Title: CUL3 – Cullin 3, Gallus gallus

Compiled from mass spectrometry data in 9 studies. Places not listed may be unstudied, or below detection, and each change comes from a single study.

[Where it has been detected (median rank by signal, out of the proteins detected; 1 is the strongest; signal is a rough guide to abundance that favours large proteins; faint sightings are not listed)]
bursa of Fabricius (Gallus gallus with Reticuloendotheliosis virus)  #670 of 5600 (1 study)
DT40 cells  #1200 of 5100 (2 studies, 1000 to 1400)
chondrogenic micromass culture  #1400 of 5900 (1 study)
breast muscle  #760 of 1300 (1 study)
midbrain  #1600 of 5800 (1 study)
embryonic fibroblasts  #1300 of 2300 (1 study)
liver  #2000 of 5300 (1 study)
brain  #2400 of 6300 (1 study)

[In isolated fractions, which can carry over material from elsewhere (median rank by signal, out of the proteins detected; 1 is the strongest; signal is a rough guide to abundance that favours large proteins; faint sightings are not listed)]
DT40 cells, chromatin  #1200 of 4200 (1 study)

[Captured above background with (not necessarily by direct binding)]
pull-downs of centriolar satellites from sucrose gradient fractions of chicken STIL knockout DT40 cells expressing PCM1-GFP | anti-GFP pull-down of PCM1-GFP vs IgG control pull-down, in STIL knockout cells | quantified only in anti-GFP PCM1 (n=4)
pull-downs of centriolar satellites from sucrose gradient fractions of chicken CEP152 knockout DT40 cells expressing PCM1-GFP | anti-GFP pull-down of PCM1-GFP vs IgG control pull-down, in CEP152 knockout cells | quantified only in anti-GFP PCM1 (n=3)